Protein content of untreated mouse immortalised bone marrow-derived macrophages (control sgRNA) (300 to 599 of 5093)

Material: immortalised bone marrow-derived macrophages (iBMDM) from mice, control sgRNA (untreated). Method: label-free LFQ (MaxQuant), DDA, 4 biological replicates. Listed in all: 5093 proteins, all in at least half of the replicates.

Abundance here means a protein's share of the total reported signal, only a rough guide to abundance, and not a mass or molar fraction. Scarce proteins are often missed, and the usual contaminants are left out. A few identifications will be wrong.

26S proteasome regulatory subunit 6B (Psmc4): 0.067%; Large ribosomal subunit protein eL20 (Rpl18a): 0.067%; SWI/SNF-related matrix-associated actin-dependent regulator of chromatin subfamily A member 5 (Smarca5): 0.067%; DNA replication licensing factor MCM2 (Mcm2): 0.067%; 10 kDa heat shock protein, mitochondrial (Hspe1): 0.067%; Nucleosome assembly protein 1-like 1 (Nap1l1): 0.067%; Ubiquitin thioesterase OTUB1 (Otub1): 0.066%; RNA-binding protein 14 (Rbm14): 0.066%; 116 kDa U5 small nuclear ribonucleoprotein component (Eftud2): 0.066%; Eukaryotic translation initiation factor 4H (Eif4h): 0.066%; Glutathione S-transferase omega-1 (Gsto1): 0.066%; Splicing factor 1 (Sf1): 0.066%; Phosphatidylinositol transfer protein alpha isoform (Pitpna): 0.066%; Small ribosomal subunit protein uS3 (Rps3): 0.065%; Serine/arginine-rich splicing factor 1 (Srsf1): 0.065%; Integrator complex subunit 7 (Ints7): 0.065%; Ribosomal protein eL22-like 1 (Rpl22l1): 0.065%; Glucose-6-phosphate 1-dehydrogenase X (G6pdx): 0.065%; Calcyclin-binding protein (Cacybp): 0.065%; Flap endonuclease 1 (Fen1): 0.065%; Acidic leucine-rich nuclear phosphoprotein 32 family member B (Anp32b): 0.065%; Proteasome subunit alpha type-7 (Psma7): 0.065%; Rho-related GTP-binding protein RhoG (Rhog): 0.064%; Heat shock 70 kDa protein 4 (Hspa4): 0.064%; RNA-binding protein FUS (Fus): 0.064%.
S-adenosylmethionine synthase isoform type-2 (Mat2a): 0.064%; Peptidyl-prolyl cis-trans isomerase FKBP1A (Fkbp1a): 0.064%; V-type proton ATPase subunit F (Atp6v1f): 0.063%; ATP synthase peripheral stalk subunit d, mitochondrial (Atp5pd): 0.063%; Hexokinase-3 (Hk3): 0.063%; Amino acid transporter heavy chain SLC3A2 (Slc3a2): 0.063%; Legumain (Lgmn): 0.062%; 14-3-3 protein epsilon (Ywhae): 0.062%; Osteopontin (Spp1): 0.062%; Calnexin (Canx): 0.062%; Vacuolar protein sorting-associated protein 35 (Vps35): 0.062%; Ras GTPase-activating protein-binding protein 2 (G3bp2): 0.062%; Far upstream element-binding protein 1 (Fubp1): 0.061%; Adenosylhomocysteinase (Ahcy): 0.061%; Lamin-B1 (Lmnb1): 0.061%; Dolichyl-diphosphooligosaccharide--protein glycosyltransferase 48 kDa subunit (Ddost): 0.061%; Translin (Tsn): 0.061%; ATP-dependent RNA helicase DDX1 (Ddx1): 0.061%; Adenine phosphoribosyltransferase (Aprt): 0.06%; Adenylosuccinate synthetase isozyme 2 (Adss2): 0.06%; Nucleolar protein 56 (Nop56): 0.06%; Mothers against decapentaplegic homolog 2 (Smad2/Smad3): 0.06%; Mitogen-activated protein kinase 1 (Mapk1): 0.06%; Histone-binding protein RBBP4 (Rbbp4): 0.059%; Small ribosomal subunit protein uS5 (Rps2): 0.059%.
Eukaryotic translation initiation factor 2 subunit 2 (Eif2s2): 0.059%; DNA replication licensing factor MCM3 (Mcm3): 0.059%; Large ribosomal subunit protein eL24 (Rpl24): 0.059%; Peptidyl-prolyl cis-trans isomerase FKBP2 (Fkbp2): 0.058%; Switch-associated protein 70 (Swap70): 0.058%; Beta-glucuronidase (Gusb): 0.058%; Proteasome activator complex subunit 2 (Psme2): 0.058%; Leupaxin (Lpxn): 0.058%; DNA replication licensing factor MCM7 (Mcm7): 0.058%; CCHC-type zinc finger nucleic acid binding protein (Cnbp): 0.057%; Aminoacylase-1 (Acy1): 0.057%; Pseudouridylate synthase 7 homolog (Pus7): 0.057%; Sp110 nuclear body protein (Sp110): 0.057%; Large ribosomal subunit protein uL1 (Rpl10a): 0.057%; Matrin-3 (Matr3): 0.057%; 4-trimethylaminobutyraldehyde dehydrogenase (Aldh9a1): 0.056%; Serine-threonine kinase receptor-associated protein (Strap): 0.056%; Small ribosomal subunit protein uS9 (Rps16): 0.056%; Heterogeneous nuclear ribonucleoprotein D0 (Hnrnpd): 0.056%; Mitotic checkpoint protein BUB3 (Bub3): 0.056%; Proteasome subunit beta type-6 (Psmb6): 0.056%; Eukaryotic translation initiation factor 3 subunit C (Eif3c): 0.056%; RNA binding motif protein, X-linked-like-1 (Rbmxl1): 0.056%; Eukaryotic translation initiation factor 3 subunit F (Eif3f): 0.056%; Prostaglandin G/H synthase 1 (Ptgs1): 0.055%.
Clathrin interactor 1 (Clint1): 0.055%; Trifunctional purine biosynthetic protein adenosine-3 (Gart): 0.055%; Ribosomal RNA processing protein 1 homolog A (Rrp1): 0.055%; Ubiquitin-conjugating enzyme E2 L3 (Ube2l3): 0.055%; Probable RNA-binding protein EIF1AD (Eif1ad): 0.055%; Large ribosomal subunit protein uL10 (Rplp0): 0.055%; Serine/arginine-rich splicing factor 3 (Srsf3): 0.055%; DAZ-associated protein 1 (Dazap1): 0.055%; Splicing factor U2AF 65 kDa subunit (U2af2): 0.054%; N-alpha-acetyltransferase 50 (Naa50): 0.054%; ATP-citrate synthase (Acly): 0.054%; Large ribosomal subunit protein eL36 (Rpl36): 0.054%; Valine--tRNA ligase (Vars1): 0.054%; DNA replication licensing factor MCM4 (Mcm4): 0.054%; Methionine--tRNA ligase, cytoplasmic (Mars1): 0.054%; Rho GDP-dissociation inhibitor 2 (Arhgdib): 0.054%; Ragulator complex protein LAMTOR5 (Lamtor5): 0.054%; WD40 repeat-containing protein SMU1 (Smu1): 0.054%; Eukaryotic translation initiation factor 2 subunit 1 (Eif2s1): 0.054%; Stathmin (Stmn1): 0.054%; Cyclin-dependent kinase 4 (Cdk4): 0.054%; Cathepsin Z (Ctsz): 0.053%; ATP-dependent RNA helicase DDX18 (Ddx18): 0.053%; Proteasome subunit alpha type-6 (Psma6): 0.053%; Ribose-phosphate pyrophosphokinase 1 (Prps1): 0.053%.
Eukaryotic translation initiation factor 3 subunit M (Eif3m): 0.053%; Acetyl-CoA acetyltransferase, mitochondrial (Acat1): 0.053%; Prolow-density lipoprotein receptor-related protein 1 (Lrp1): 0.052%; Acid sphingomyelinase-like phosphodiesterase 3b (Smpdl3b): 0.052%; Cytochrome c oxidase subunit 4 isoform 1, mitochondrial (Cox4i1): 0.052%; Small nuclear ribonucleoprotein-associated protein B (Snrpb/Snrpn): 0.052%; Peroxiredoxin-4 (Prdx4): 0.052%; ADP-sugar pyrophosphatase (Nudt5): 0.052%; Eukaryotic initiation factor 4A-III (Eif4a3): 0.052%; Asparagine synthetase [glutamine-hydrolyzing] (Asns): 0.052%; Muscleblind-like protein 1 (Mbnl1): 0.051%; Ragulator complex protein LAMTOR3 (Lamtor3): 0.051%; 26S proteasome non-ATPase regulatory subunit 11 (Psmd11): 0.051%; Chloride intracellular channel protein 1 (Clic1): 0.051%; Stress-70 protein, mitochondrial (Hspa9): 0.051%; Small nuclear ribonucleoprotein Sm D3 (Snrpd3): 0.051%; Bridging integrator 2 (Bin2): 0.051%; Atlastin-3 (Atl3): 0.051%; Transmembrane protein 43 (Tmem43): 0.05%; Poly(rC)-binding protein 1 (Pcbp1): 0.05%; Acidic leucine-rich nuclear phosphoprotein 32 family member A (Anp32a): 0.05%; Monofunctional C1-tetrahydrofolate synthase, mitochondrial (Mthfd1l): 0.05%; Spliceosome RNA helicase Ddx39b (Ddx39b): 0.05%; Ubiquitin-like modifier-activating enzyme 1 (Uba1): 0.05%; Methylthioribose-1-phosphate isomerase (Mri1): 0.05%.
BolA-like protein 2 (Bola2): 0.05%; Importin subunit alpha-4 (Kpna3): 0.05%; Large ribosomal subunit protein uL29 (Rpl35): 0.049%; Isocitrate dehydrogenase [NAD] subunit alpha, mitochondrial (Idh3a): 0.049%; Importin-5 (Ipo5): 0.049%; RNA-binding protein 39 (Rbm39): 0.049%; Leucine-rich repeat flightless-interacting protein 1 (Lrrfip1): 0.049%; Eukaryotic translation initiation factor 4B (Eif4b): 0.049%; PRA1 family protein 3 (Arl6ip5): 0.049%; CDGSH iron-sulfur domain-containing protein 1 (Cisd1): 0.049%; Dipeptidyl peptidase 3 (Dpp3): 0.049%; Integrin alpha-6 (Itga6): 0.049%; Bleomycin hydrolase (Blmh): 0.048%; Proteasome subunit beta type-4 (Psmb4): 0.048%; Splicing factor U2AF 35 kDa subunit (U2af1): 0.048%; U3 small nucleolar ribonucleoprotein protein MPP10 (Mphosph10): 0.048%; Rho GTPase-activating protein 25 (Arhgap25): 0.048%; Insulin-degrading enzyme (Ide): 0.048%; Fatty acid-binding protein 5 (Fabp5): 0.048%; Hsp90 co-chaperone Cdc37 (Cdc37): 0.048%; Protein disulfide-isomerase A6 (Pdia6): 0.048%; Macrosialin (Cd68): 0.047%; Cytochrome b5 type B (Cyb5b): 0.047%; Hepatoma-derived growth factor (Hdgf): 0.047%; Annexin A5 (Anxa5): 0.047%.
NSFL1 cofactor p47 (Nsfl1c): 0.047%; Putative RNA-binding protein Luc7-like 2 (Luc7l2): 0.047%; Splicing factor 3B subunit 3 (Sf3b3): 0.047%; Serpin B6 (Serpinb6): 0.047%; Filamin-A (Flna): 0.047%; NADPH oxidase 2 (Cybb): 0.046%; Adenylosuccinate lyase (Adsl): 0.046%; Aminoacyl tRNA synthase complex-interacting multifunctional protein 2 (Aimp2): 0.046%; Sorting nexin-2 (Snx2): 0.046%; 26S proteasome non-ATPase regulatory subunit 13 (Psmd13): 0.046%; Glucosidase 2 subunit beta (Prkcsh): 0.046%; Phenylalanine--tRNA ligase alpha subunit (Farsa): 0.046%; 26S proteasome regulatory subunit 7 (Psmc2): 0.046%; Protein-arginine deiminase type-2 (Padi2): 0.046%; Peptidyl-prolyl cis-trans isomerase D (Ppid): 0.046%; Malate dehydrogenase, cytoplasmic (Mdh1): 0.045%; Pre-mRNA-processing factor 19 (Prpf19): 0.045%; RNA cytosine C(5)-methyltransferase NSUN2 (Nsun2): 0.045%; Heme oxygenase 1 (Hmox1): 0.045%; WD repeat-containing protein 43 (Wdr43): 0.045%; T-complex protein 1 subunit delta (Cct4): 0.045%; Scaffold attachment factor B2 (Safb2): 0.045%; Pleckstrin (Plek): 0.045%; Serine/threonine-protein phosphatase PP1-alpha catalytic subunit (Ppp1ca): 0.045%; Heterogeneous nuclear ribonucleoprotein Q (Syncrip): 0.044%.
Coronin-1C (Coro1c): 0.044%; GMP synthase [glutamine-hydrolyzing] (Gmps): 0.044%; Long-chain specific acyl-CoA dehydrogenase, mitochondrial (Acadl): 0.044%; Tumor necrosis factor alpha-induced protein 8-like protein 2 (Tnfaip8l2): 0.044%; U5 small nuclear ribonucleoprotein 200 kDa helicase (Snrnp200): 0.044%; Nucleolar transcription factor 1 (Ubtf): 0.044%; Elongin-C (Eloc): 0.044%; Core histone macro-H2A.1 (Macroh2a1): 0.044%; C-1-tetrahydrofolate synthase, cytoplasmic (Mthfd1): 0.044%; NADH dehydrogenase [ubiquinone] flavoprotein 1, mitochondrial (Ndufv1): 0.043%; Monocarboxylate transporter 4 (Slc16a3): 0.043%; Serine--tRNA ligase, cytoplasmic (Sars1): 0.043%; Complement component 1 Q subcomponent-binding protein, mitochondrial (C1qbp): 0.043%; Dolichyl-diphosphooligosaccharide--protein glycosyltransferase subunit 1 (Rpn1): 0.043%; Histone H1.3 (H1-3): 0.043%; 6-phosphogluconolactonase (Pgls): 0.043%; Coatomer subunit beta (Copb1): 0.043%; Elongation factor 1-delta (Eef1d): 0.043%; LIM and SH3 domain protein 1 (Lasp1): 0.043%; 2'-5'-oligoadenylate synthase 1A (Oas1a): 0.042%; Phosphoserine aminotransferase (Psat1): 0.042%; N-acetylneuraminate-9-phosphate synthase (Nans): 0.042%; Low molecular weight phosphotyrosine protein phosphatase (Acp1): 0.042%; 26S proteasome regulatory subunit 4 (Psmc1): 0.042%; Glutaminase kidney isoform, mitochondrial (Gls): 0.042%.
Fructose-bisphosphate aldolase C (Aldoc): 0.042%; Calmodulin-3 (Calm3/Calm2/Calm1): 0.042%; Hypoxia up-regulated protein 1 (Hyou1): 0.042%; Pumilio homolog 3 (Pum3): 0.042%; Ornithine aminotransferase, mitochondrial (Oat): 0.042%; Ribosome-binding protein 1 (Rrbp1): 0.042%; Dual specificity mitogen-activated protein kinase kinase 1 (Map2k1): 0.042%; SH3 and PX domain-containing protein 2B (Sh3pxd2b): 0.042%; Phosphoribosylformylglycinamidine synthase (Pfas): 0.042%; Isoleucine--tRNA ligase, cytoplasmic (Iars1): 0.042%; Glutamate dehydrogenase 1, mitochondrial (Glud1): 0.042%; Elongation factor-like GTPase 1 (Efl1): 0.042%; F-actin-capping protein subunit alpha-2 (Capza2): 0.042%; Nicotinamide phosphoribosyltransferase (Nampt): 0.041%; Histone H1.2 (H1-2): 0.041%; 26S proteasome regulatory subunit 8 (Psmc5): 0.041%; Ubiquitin carboxyl-terminal hydrolase 14 (Usp14): 0.041%; WD repeat-containing protein 18 (Wdr18): 0.041%; Procathepsin L (Ctsl): 0.041%; Engulfment and cell motility protein 1 (Elmo1): 0.041%; Pleiotropic regulator 1 (Plrg1): 0.041%; Lysine--tRNA ligase (Kars1): 0.041%; Cytoplasmic dynein 1 heavy chain 1 (Dync1h1): 0.041%; Four and a half LIM domains protein 3 (Fhl3): 0.04%; CCA tRNA nucleotidyltransferase 1, mitochondrial (Trnt1): 0.04%.
Chromodomain-helicase-DNA-binding protein 4 (Chd4): 0.04%; ERO1-like protein alpha (Ero1a): 0.04%; Ataxin-2-like protein (Atxn2l): 0.04%; Importin-7 (Ipo7): 0.04%; T-complex protein 1 subunit theta (Cct8): 0.04%; Small ribosomal subunit protein uS17 (Rps11): 0.04%; Nascent polypeptide-associated complex subunit alpha, muscle-specific form (Naca): 0.04%; Transferrin receptor protein 1 (Tfrc): 0.04%; Annexin A3 (Anxa3): 0.04%; F-actin-capping protein subunit alpha-1 (Capza1): 0.04%; 60S ribosome subunit biogenesis protein NIP7 homolog (Nip7): 0.04%; Cullin-associated NEDD8-dissociated protein 1 (Cand1): 0.039%; Splicing factor 3A subunit 1 (Sf3a1): 0.039%; Arginine--tRNA ligase, cytoplasmic (Rars1): 0.039%; Transportin-1 (Tnpo1): 0.039%; T-complex protein 1 subunit epsilon (Cct5): 0.039%; ATP-dependent 6-phosphofructokinase, platelet type (Pfkp): 0.039%; Leucine-rich repeat-containing protein 59 (Lrrc59): 0.039%; Cytosolic non-specific dipeptidase (Cndp2): 0.039%; DnaJ homolog subfamily A member 1 (Dnaja1): 0.039%; Heterogeneous nuclear ribonucleoproteins C1/C2 (Hnrnpc): 0.039%; Tripeptidyl-peptidase 1 (Tpp1): 0.039%; Beta-hexosaminidase subunit beta (Hexb): 0.039%; Poly [ADP-ribose] polymerase 1 (Parp1): 0.039%; SUMO-conjugating enzyme UBC9 (Ube2i): 0.039%.
Serine/threonine-protein kinase 10 (Stk10): 0.039%; Large ribosomal subunit protein eL29 (Rpl29): 0.039%; Delta-1-pyrroline-5-carboxylate synthase (Aldh18a1): 0.039%; Small ribosomal subunit protein eS6 (Rps6): 0.038%; ATP synthase F(0) complex subunit g, mitochondrial (Atp5mg): 0.038%; Methionine aminopeptidase 1 (Metap1): 0.038%; Far upstream element-binding protein 2 (Khsrp): 0.038%; Regulator of MON1-CCZ1 complex (Rmc1): 0.038%; Glutathione S-transferase P 1 (Gstp1/Gstp2): 0.038%; Unconventional myosin-Id (Myo1d): 0.038%; Non-selective voltage-gated ion channel VDAC2 (Vdac2): 0.038%; Asparagine--tRNA ligase, cytoplasmic (Nars1): 0.038%; Succinate dehydrogenase [ubiquinone] flavoprotein subunit, mitochondrial (Sdha): 0.038%; ATP synthase peripheral stalk subunit b, mitochondrial (Atp5pb): 0.038%; Neutrophil cytosol factor 2 (Ncf2): 0.038%; Eukaryotic translation initiation factor 4 gamma 1 (Eif4g1): 0.038%; 26S proteasome non-ATPase regulatory subunit 6 (Psmd6): 0.038%; Proteasome subunit beta type-1 (Psmb1): 0.038%; ATP synthase F(1) complex subunit gamma, mitochondrial (Atp5f1c): 0.038%; Vacuolar protein sorting-associated protein 29 (Vps29): 0.038%; Eukaryotic translation elongation factor 1 epsilon-1 (Eef1e1): 0.037%; Sorting nexin-3 (Snx3): 0.037%; Protein ERGIC-53 (Lman1): 0.037%; Glycine--tRNA ligase (Gars1): 0.037%; H/ACA ribonucleoprotein complex subunit DKC1 (Dkc1): 0.037%.
Protein-tyrosine kinase 2-beta (Ptk2b): 0.037%; Myc box-dependent-interacting protein 1 (Bin1): 0.037%; KH domain-containing, RNA-binding, signal transduction-associated protein 1 (Khdrbs1): 0.037%; Acyl-CoA-binding protein (Dbi): 0.037%; Cysteine-rich protein 1 (Crip1): 0.037%; Leukotriene A-4 hydrolase (Lta4h): 0.037%; Ubiquitin carboxyl-terminal hydrolase 38 (Usp38): 0.037%; Eukaryotic translation initiation factor 4 gamma 2 (Eif4g2): 0.036%; Transmembrane emp24 domain-containing protein 10 (Tmed10): 0.036%; 26S proteasome non-ATPase regulatory subunit 1 (Psmd1): 0.036%; Obg-like ATPase 1 (Ola1): 0.036%; Tropomyosin alpha-4 chain (Tpm4): 0.036%; T-complex protein 1 subunit eta (Cct7): 0.036%; Casein kinase II subunit alpha (Csnk2a1): 0.036%; Scaffold protein ILK (Ilk): 0.036%; FACT complex subunit SSRP1 (Ssrp1): 0.036%; Exportin-1 (Xpo1): 0.036%; Transforming protein RhoA (Rhoa): 0.036%; Protein transport protein Sec61 subunit alpha isoform 1 (Sec61a1): 0.036%; Sodium/potassium-transporting ATPase subunit alpha-1 (Atp1a1): 0.036%; Adenylate kinase 2, mitochondrial (Ak2): 0.036%; Serine/threonine-protein kinase PAK 2 (Pak2): 0.036%; DnaJ homolog subfamily B member 11 (Dnajb11): 0.035%; Hippocalcin-like protein 1 (Hpcal1): 0.035%; Tubulin-folding cofactor B (Tbcb): 0.035%.